## CD6 interaction partners in unstimulated primary mouse CD4+ T cells, Strep-Tactin pull-down against untagged controls

CD6 is a transmembrane receptor of the scavenger receptor cysteine-rich family that helps regulate early T cell receptor (TCR) signalling. In primary CD4+ T cells from C57BL/6 mice, CRISPR/Cas9 was used to add a Twin-Strep-tag to the end of the endogenous CD6 protein. The edited cells were expanded in culture, and CD6 complexes were captured from resting-cell lysates on Strep-Tactin beads and released with biotin. Untagged wild-type cells, expanded and processed the same way, show which proteins stick to the beads regardless of the bait.

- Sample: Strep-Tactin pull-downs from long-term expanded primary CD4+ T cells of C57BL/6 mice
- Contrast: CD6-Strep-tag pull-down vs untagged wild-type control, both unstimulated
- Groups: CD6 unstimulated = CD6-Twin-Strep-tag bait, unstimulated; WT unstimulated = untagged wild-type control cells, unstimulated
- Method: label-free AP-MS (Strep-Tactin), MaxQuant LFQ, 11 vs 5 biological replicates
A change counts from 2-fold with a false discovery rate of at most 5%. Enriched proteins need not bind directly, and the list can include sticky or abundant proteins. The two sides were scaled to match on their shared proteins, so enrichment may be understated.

Of 630 proteins tested, 20 were enriched.

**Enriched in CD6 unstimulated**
gene name	description	factor	consistent replicates	q
Cd6	T-cell differentiation antigen CD6	6100x	11/11	1e-15
Alcam	CD166 antigen	86x	11/11	8e-07
Grk6	G protein-coupled receptor kinase 6	9.9x	11/11	2e-07
Zap70	Tyrosine-protein kinase ZAP-70	9x	11/11	3e-05
Arhgap45	Rho GTPase-activating protein 45	7.2x	11/11	8e-07
Inpp5d	Phosphatidylinositol 3,4,5-trisphosphate 5-phosphatase 1	4.9x	11/11	0.004
Pdcd2	Programmed cell death protein 2	4.7x	11/11	0.007
Rasal3	RAS protein activator like-3	4.3x	11/11	0.0008
Copa	Coatomer subunit alpha	3.3x	11/11	0.004
Glipr2	Golgi-associated plant pathogenesis-related protein 1	2.7x	11/11	0.03
Cd5	T-cell surface glycoprotein CD5	2.3x	11/11	0.03
Cse1l	Exportin-2	2.1x	11/11	0.02
Lrrc59	Leucine-rich repeat-containing protein 59	2.1x	11/11	0.01

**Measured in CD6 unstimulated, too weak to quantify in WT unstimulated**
symbol	protein	replicates detected
Snx18	Sorting nexin-18	11/11
Fxr1	RNA-binding protein FXR1	11/11
Exoc3	Exocyst complex component 3	11/11
Stk17b	Serine/threonine-protein kinase 17B	9/11
Stn1	CST complex subunit STN1	10/11
Ptpn3	Tyrosine-protein phosphatase non-receptor type 3	9/11
Jak3	Tyrosine-protein kinase JAK3	10/11

ALCAM (CD166), the known ligand of CD6, co-purifies with the bait without any stimulation. ZAP-70, the inositol phosphatase SHIP1 (Inpp5d), RASAL3 and ARHGAP45 are also enriched. The 11 tagged samples are duplicate or triplicate LC-MS runs of five biological experiments, so they are not 11 independent replicates.